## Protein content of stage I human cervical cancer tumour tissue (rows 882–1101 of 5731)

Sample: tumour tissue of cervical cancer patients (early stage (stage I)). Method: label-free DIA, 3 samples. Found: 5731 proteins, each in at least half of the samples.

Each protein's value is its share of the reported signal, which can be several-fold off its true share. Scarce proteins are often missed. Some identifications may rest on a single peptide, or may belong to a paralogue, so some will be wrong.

| gene | accession | protein name | amount (%) |
| --- | --- | --- | --- |
| IARS1 | P41252 | Isoleucine--tRNA ligase, cytoplasmic | 0.015 |
| PSMC2 | P35998 | 26S proteasome regulatory subunit 7 | 0.015 |
| ATP6V1B2 | P21281 | V-type proton ATPase subunit B, brain isoform | 0.015 |
| ATP1B1 | P05026 | Sodium/potassium-transporting ATPase subunit beta-1 | 0.015 |
| RPL34 | P49207 | Large ribosomal subunit protein eL34 | 0.015 |
| COPB1 | P53618 | Coatomer subunit beta | 0.015 |
| PLIN3 | O60664 | Perilipin-3 | 0.015 |
| PABPN1 | Q86U42 | Polyadenylate-binding protein 2 | 0.015 |
| SUCLG1 | P53597 | Succinate--CoA ligase [ADP/GDP-forming] subunit alpha, mitochondrial | 0.015 |
| COX7A2L | O14548 | Cytochrome c oxidase subunit 7A2-like, mitochondrial | 0.015 |
| OXCT1 | P55809 | Succinyl-CoA:3-ketoacid coenzyme A transferase 1, mitochondrial | 0.015 |
| MPO | P05164 | Myeloperoxidase | 0.015 |
| ESD | P10768 | S-formylglutathione hydrolase | 0.015 |
| GGCT | O75223 | Gamma-glutamylcyclotransferase | 0.015 |
| PYCARD | Q9ULZ3 | Apoptosis-associated speck-like protein containing a CARD | 0.015 |
| ACTR1A | P61163 | Alpha-centractin | 0.015 |
| HPRT1 | P00492 | Hypoxanthine-guanine phosphoribosyltransferase | 0.015 |
| TRIM25 | Q14258 | E3 ubiquitin/ISG15 ligase TRIM25 | 0.015 |
| SNRPE | P62304 | Small nuclear ribonucleoprotein E | 0.015 |
| AZGP1 | P25311 | Zinc-alpha-2-glycoprotein | 0.015 |
| EIF2S1 | P05198 | Eukaryotic translation initiation factor 2 subunit 1 | 0.015 |
| DLST | P36957 | Dihydrolipoyllysine-residue succinyltransferase component of 2-oxoglutarate dehydrogenase complex, mitochondrial | 0.015 |
| CROCC | Q5TZA2 | Rootletin | 0.015 |
| PSMB8 | P28062 | Proteasome subunit beta type-8 | 0.015 |
| DBNL | Q9UJU6 | Drebrin-like protein | 0.014 |
| PFKL | P17858 | ATP-dependent 6-phosphofructokinase, liver type | 0.014 |
| NUDT21 | O43809 | Cleavage and polyadenylation specificity factor subunit 5 | 0.014 |
| HP1BP3 | Q5SSJ5 | Heterochromatin protein 1-binding protein 3 | 0.014 |
| ACTL6A | O96019 | Actin-like protein 6A | 0.014 |
| PFN2 | P35080 | Profilin-2 | 0.014 |
| HLA-DRB1 | P01911 | HLA class II histocompatibility antigen, DRB1 beta chain | 0.014 |
| YBX1 | P67809 | Y-box-binding protein 1 | 0.014 |
| ENSG00000197641 | ENST00000269489 |  | 0.014 |
| ARSA | P15289 | Arylsulfatase A | 0.014 |
| UCHL3 | P15374 | Ubiquitin carboxyl-terminal hydrolase isozyme L3 | 0.014 |
| ENSG00000165916 | ENST00000602866 |  | 0.014 |
| CTSH | P09668 | Pro-cathepsin H | 0.014 |
| U2AF1 | Q01081 | Splicing factor U2AF 35 kDa subunit | 0.014 |
| NDUFAB1 | O14561 | Acyl carrier protein, mitochondrial | 0.014 |
| ENSG00000171557 | ENST00000393846 |  | 0.014 |
| RUVBL1 | Q9Y265 | RuvB-like 1 | 0.014 |
| DLD | P09622 | Dihydrolipoyl dehydrogenase, mitochondrial | 0.014 |
| ATP5MF | P56134 | ATP synthase F(0) complex subunit f, mitochondrial | 0.014 |
| CISD1 | Q9NZ45 | CDGSH iron-sulfur domain-containing protein 1 | 0.014 |
| ENSG00000276418 | ENST00000522938 |  | 0.014 |
| RPL26 | P61254 | Large ribosomal subunit protein uL24 | 0.014 |
| VTN | P04004 | Vitronectin | 0.014 |
| RPA2 | P15927 | Replication protein A 32 kDa subunit | 0.014 |
| ARHGAP1 | Q07960 | Rho GTPase-activating protein 1 | 0.014 |
| PSMD3 | O43242 | 26S proteasome non-ATPase regulatory subunit 3 | 0.014 |
| ELOC | Q15369 | Elongin-C | 0.014 |
| OTUB1 | Q96FW1 | Ubiquitin thioesterase OTUB1 | 0.014 |
| GART | P22102 | Trifunctional purine biosynthetic protein adenosine-3 | 0.014 |
| JPT2 | Q9H910 | Jupiter microtubule associated homolog 2 | 0.014 |
| MCM4 | P33991 | DNA replication licensing factor MCM4 | 0.014 |
| RPL8 | P62917 | Large ribosomal subunit protein uL2 | 0.014 |
| CST3 | P01034 | Cystatin-C | 0.014 |
| DNAJA1 | P31689 | DnaJ homolog subfamily A member 1 | 0.014 |
| RPL21 | P46778 | Large ribosomal subunit protein eL21 | 0.014 |
| RALY | Q9UKM9 | RNA-binding protein Raly | 0.014 |
| PALLD | Q8WX93 | Palladin | 0.014 |
| KRT10 | P13645 | Keratin, type I cytoskeletal 10 | 0.014 |
| RPS9 | P46781 | Small ribosomal subunit protein uS4 | 0.014 |
| GSTM3 | P21266 | Glutathione S-transferase Mu 3 | 0.014 |
| STOML2 | Q9UJZ1 | Stomatin-like protein 2, mitochondrial | 0.014 |
| SNRPF | P62306 | Small nuclear ribonucleoprotein F | 0.014 |
| SP100 | P23497 | Nuclear autoantigen Sp-100 | 0.014 |
| GBP2 | P32456 | Guanylate-binding protein 2 | 0.014 |
| CPNE3 | O75131 | Copine-3 | 0.014 |
| IFI30 | P13284 | Gamma-interferon-inducible lysosomal thiol reductase | 0.014 |
| FKBP2 | P26885 | Peptidyl-prolyl cis-trans isomerase FKBP2 | 0.014 |
| SRI | P30626 | Sorcin | 0.014 |
| UBQLN1 | Q9UMX0 | Ubiquilin-1 | 0.014 |
| DCTN2 | Q13561 | Dynactin subunit 2 | 0.014 |
| COMT | P21964 | Catechol O-methyltransferase | 0.014 |
| ENSG00000185499 | ENST00000611571 |  | 0.014 |
| ETFB | P38117 | Electron transfer flavoprotein subunit beta | 0.014 |
| SF3A3 | Q12874 | Splicing factor 3A subunit 3 | 0.014 |
| HEBP2 | Q9Y5Z4 | Heme-binding protein 2 | 0.014 |
| RAF1 | P04049 | RAF proto-oncogene serine/threonine-protein kinase | 0.014 |
| TUBA4A | P68366 | Tubulin alpha-4A chain | 0.014 |
| CPSF7 | Q8N684 | Cleavage and polyadenylation specificity factor subunit 7 | 0.014 |
| MESD | Q14696 | LRP chaperone MESD | 0.014 |
| EIF3F | O00303 | Eukaryotic translation initiation factor 3 subunit F | 0.014 |
| DAZAP1 | Q96EP5 | DAZ-associated protein 1 | 0.014 |
| ASPN | Q9BXN1 | Asporin | 0.014 |
| TFG | Q92734 | Protein TFG | 0.014 |
| PDCD6 | O75340 | Programmed cell death protein 6 | 0.014 |
| EFHD2 | Q96C19 | EF-hand domain-containing protein D2 | 0.014 |
| CHID1 | Q9BWS9 | Chitinase domain-containing protein 1 | 0.014 |
| EIF3C | Q99613 | Eukaryotic translation initiation factor 3 subunit C | 0.014 |
| MAPRE1 | Q15691 | Microtubule-associated protein RP/EB family member 1 | 0.014 |
| COL5A2 | P05997 | Collagen alpha-2(V) chain | 0.013 |
| THBS1 | P07996 | Thrombospondin-1 | 0.013 |
| AGT | P01019 | Angiotensinogen | 0.013 |
| ILK | Q13418 | Scaffold protein ILK | 0.013 |
| FKBP10 | Q96AY3 | Peptidyl-prolyl cis-trans isomerase FKBP10 | 0.013 |
| DDX3X | O00571 | ATP-dependent RNA helicase DDX3X | 0.013 |
| GPNMB | Q14956 | Transmembrane glycoprotein NMB | 0.013 |
| NAP1L1 | P55209 | Nucleosome assembly protein 1-like 1 | 0.013 |
| MFAP4 | P55083 | Microfibril-associated glycoprotein 4 | 0.013 |
| XPO1 | O14980 | Exportin-1 | 0.013 |
| SF3B3 | Q15393 | Splicing factor 3B subunit 3 | 0.013 |
| FERMT3 | Q86UX7 | Fermitin family homolog 3 | 0.013 |
| NAXE | Q8NCW5 | NAD(P)H-hydrate epimerase | 0.013 |
| COX17 | Q14061 | Cytochrome c oxidase copper chaperone | 0.013 |
| ENSG00000120992 | ENST00000618741 |  | 0.013 |
| GMPS | P49915 | GMP synthase [glutamine-hydrolyzing] | 0.013 |
| NUMA1 | Q14980 | Nuclear mitotic apparatus protein 1 | 0.013 |
| VSNL1 | P62760 | Visinin-like protein 1 | 0.013 |
| PRTN3 | P24158 | Myeloblastin | 0.013 |
| USP5 | P45974 | Ubiquitin carboxyl-terminal hydrolase 5 | 0.013 |
| TXNDC12 | O95881 | Thioredoxin domain-containing protein 12 | 0.013 |
| SSR3 | Q9UNL2 | Translocon-associated protein subunit gamma | 0.013 |
| LRPPRC | P42704 | Leucine-rich PPR motif-containing protein, mitochondrial | 0.013 |
| PRKAR1A | P10644 | cAMP-dependent protein kinase type I-alpha regulatory subunit | 0.013 |
| IGHV4-34 | P06331 | Immunoglobulin heavy variable 4-34 | 0.013 |
| EIF3K | Q9UBQ5 | Eukaryotic translation initiation factor 3 subunit K | 0.013 |
| EIF3A | Q14152 | Eukaryotic translation initiation factor 3 subunit A | 0.013 |
| HMGB3 | O15347 | High mobility group protein B3 | 0.013 |
| SH3GL1 | Q99961 | Endophilin-A2 | 0.013 |
| RBM39 | Q14498 | RNA-binding protein 39 | 0.013 |
| F2 | P00734 | Prothrombin | 0.013 |
| LRRC59 | Q96AG4 | Leucine-rich repeat-containing protein 59 | 0.013 |
| CIRBP | Q14011 | Cold-inducible RNA-binding protein | 0.013 |
| EPRS1 | P07814 | Bifunctional glutamate/proline--tRNA ligase | 0.013 |
| CAPRIN1 | Q14444 | Caprin-1 | 0.013 |
| IFI35 | P80217 | Interferon-induced 35 kDa protein | 0.013 |
| EIF4A2 | Q14240 | Eukaryotic initiation factor 4A-II | 0.013 |
| PIGT | Q969N2 | GPI-anchor transamidase component PIGT | 0.013 |
| G6PD | P11413 | Glucose-6-phosphate 1-dehydrogenase | 0.013 |
| ENSG00000077942 | ENST00000402984 |  | 0.013 |
| MCM5 | P33992 | DNA replication licensing factor MCM5 | 0.013 |
| FBLN2 | P98095 | Fibulin-2 | 0.013 |
| BTF3 | P20290 | Transcription factor BTF3 | 0.013 |
| TRA2B | P62995 | Transformer-2 protein homolog beta | 0.013 |
| EEFSEC | P57772 | Selenocysteine-specific elongation factor | 0.013 |
| DNAJB11 | Q9UBS4 | DnaJ homolog subfamily B member 11 | 0.013 |
| WDHD1 | O75717 | WD repeat and HMG-box DNA-binding protein 1 | 0.013 |
| PSMB10 | P40306 | Proteasome subunit beta type-10 | 0.013 |
| RAD23A | P54725 | UV excision repair protein RAD23 homolog A | 0.013 |
| SLC25A1 | P53007 | Tricarboxylate transport protein, mitochondrial | 0.013 |
| TUBA1A | Q71U36 | Tubulin alpha-1A chain | 0.013 |
| DAD1 | P61803 | Dolichyl-diphosphooligosaccharide--protein glycosyltransferase subunit DAD1 | 0.013 |
| UGGT1 | Q9NYU2 | UDP-glucose:glycoprotein glucosyltransferase 1 | 0.013 |
| IGHV3-74 | A0A0B4J1X5 | Immunoglobulin heavy variable 3-74 | 0.013 |
| KRT4 | P19013 | Keratin, type II cytoskeletal 4 | 0.013 |
| ENSG00000167468 | ENST00000616066 |  | 0.013 |
| SEC31A | O94979 | Protein transport protein Sec31A | 0.013 |
| TMOD3 | Q9NYL9 | Tropomodulin-3 | 0.013 |
| C1QC | P02747 | Complement C1q subcomponent subunit C | 0.013 |
| USP19 | O94966 | Ubiquitin carboxyl-terminal hydrolase 19 | 0.013 |
| ETF1 | P62495 | Eukaryotic peptide chain release factor subunit 1 | 0.013 |
| CAT | P04040 | Catalase | 0.013 |
| CNP | P09543 | 2',3'-cyclic-nucleotide 3'-phosphodiesterase | 0.013 |
| HNRNPUL2 | Q1KMD3 | Heterogeneous nuclear ribonucleoprotein U-like protein 2 | 0.013 |
| IGLV1-51 | P01701 | Immunoglobulin lambda variable 1-51 | 0.013 |
| NDUFA6 | P56556 | NADH dehydrogenase [ubiquinone] 1 alpha subcomplex subunit 6 | 0.013 |
| ATIC | P31939 | Bifunctional purine biosynthesis protein ATIC | 0.012 |
| IFITM1 | P13164 | Interferon-induced transmembrane protein 1 | 0.012 |
| SNRPA | P09012 | U1 small nuclear ribonucleoprotein A | 0.012 |
| ERLIN2 | O94905 | Erlin-2 | 0.012 |
| COPZ1 | P61923 | Coatomer subunit zeta-1 | 0.012 |
| HYOU1 | Q9Y4L1 | Hypoxia up-regulated protein 1 | 0.012 |
| ACADVL | P49748 | Very long-chain specific acyl-CoA dehydrogenase, mitochondrial | 0.012 |
| ACP1 | P24666 | Low molecular weight phosphotyrosine protein phosphatase | 0.012 |
| EIF4A3 | P38919 | Eukaryotic initiation factor 4A-III | 0.012 |
| NDRG2 | Q9UN36 | Protein NDRG2 | 0.012 |
| NSF | P46459 | Vesicle-fusing ATPase | 0.012 |
| RAD50 | Q92878 | DNA repair protein RAD50 | 0.012 |
| ELOB | Q15370 | Elongin-B | 0.012 |
| PTGES | O14684 | Prostaglandin E synthase | 0.012 |
| MAPK1 | P28482 | Mitogen-activated protein kinase 1 | 0.012 |
| PGLS | O95336 | 6-phosphogluconolactonase | 0.012 |
| PITPNB | P48739 | Phosphatidylinositol transfer protein beta isoform | 0.012 |
| IGLV1-47 | P01700 | Immunoglobulin lambda variable 1-47 | 0.012 |
| OGDH | Q02218 | 2-oxoglutarate dehydrogenase complex component E1 | 0.012 |
| SEC61A1 | P61619 | Protein transport protein Sec61 subunit alpha isoform 1 | 0.012 |
| GLRX3 | O76003 | Glutaredoxin-3 | 0.012 |
| COX4I1 | P13073 | Cytochrome c oxidase subunit 4 isoform 1, mitochondrial | 0.012 |
| AARS1 | P49588 | Alanine--tRNA ligase, cytoplasmic | 0.012 |
| CHCHD2 | Q9Y6H1 | Coiled-coil-helix-coiled-coil-helix domain-containing protein 2 | 0.012 |
| AGRN | O00468 | Agrin | 0.012 |
| PFDN2 | Q9UHV9 | Prefoldin subunit 2 | 0.012 |
| RUVBL2 | Q9Y230 | RuvB-like 2 | 0.012 |
| ENSG00000163539 | ENST00000359576 |  | 0.012 |
| ARF6 | P62330 | ADP-ribosylation factor 6 | 0.012 |
| SYNGR2 | O43760 | Synaptogyrin-2 | 0.012 |
| SUGT1 | Q9Y2Z0 | Protein SGT1 homolog | 0.012 |
| LSM2 | Q9Y333 | U6 snRNA-associated Sm-like protein LSm2 | 0.012 |
| SNX3 | O60493 | Sorting nexin-3 | 0.012 |
| RSU1 | Q15404 | Ras suppressor protein 1 | 0.012 |
| RPS10 | P46783 | Small ribosomal subunit protein eS10 | 0.012 |
| ANP32E | Q9BTT0 | Acidic leucine-rich nuclear phosphoprotein 32 family member E | 0.012 |
| NDUFS1 | P28331 | NADH-ubiquinone oxidoreductase 75 kDa subunit, mitochondrial | 0.012 |
| POTEF | A5A3E0 | POTE ankyrin domain family member F | 0.012 |
| CCT6A | P40227 | T-complex protein 1 subunit zeta | 0.012 |
| CBX5 | P45973 | Chromobox protein homolog 5 | 0.012 |
| SARS1 | P49591 | Serine--tRNA ligase, cytoplasmic | 0.012 |
| SAR1A | Q9NR31 | Small COPII coat GTPase SAR1A | 0.012 |
| PDLIM5 | Q96HC4 | PDZ and LIM domain protein 5 | 0.012 |
| NPEPPS | P55786 | Puromycin-sensitive aminopeptidase | 0.012 |
| SFRP1 | Q8N474 | Secreted frizzled-related protein 1 | 0.012 |
| RBM8A | Q9Y5S9 | RNA-binding protein 8A | 0.012 |
| EIF2S2 | P20042 | Eukaryotic translation initiation factor 2 subunit 2 | 0.012 |
| TAX1BP3 | O14907 | Tax1-binding protein 3 | 0.012 |
| SEPTIN11 | Q9NVA2 | Septin-11 | 0.012 |
| LRRC57 | Q8N9N7 | Leucine-rich repeat-containing protein 57 | 0.012 |
| CRKL | P46109 | Crk-like protein | 0.012 |
| SOD3 | P08294 | Extracellular superoxide dismutase [Cu-Zn] | 0.012 |
| STT3A | P46977 | Dolichyl-diphosphooligosaccharide--protein glycosyltransferase subunit STT3A | 0.012 |
| C4B | P0C0L5 | Complement C4-B | 0.012 |
| KPNA4 | O00629 | Importin subunit alpha-3 | 0.012 |
| LAMC1 | P11047 | Laminin subunit gamma-1 | 0.012 |
| PPP1CB | P62140 | Serine/threonine-protein phosphatase PP1-beta catalytic subunit | 0.012 |
| RABL6 | Q3YEC7 | Rab-like protein 6 | 0.012 |
| RPS29 | P62273 | Small ribosomal subunit protein uS14 | 0.012 |
| MME | P08473 | Neprilysin | 0.012 |
| ENSEMBL:ENSBTAP00000031900 | ENSEMBL:ENSBTAP00000031900 | (Bos taurus) 121 kDa protein | 0.012 |
| PAK2 | Q13177 | Serine/threonine-protein kinase PAK 2 | 0.012 |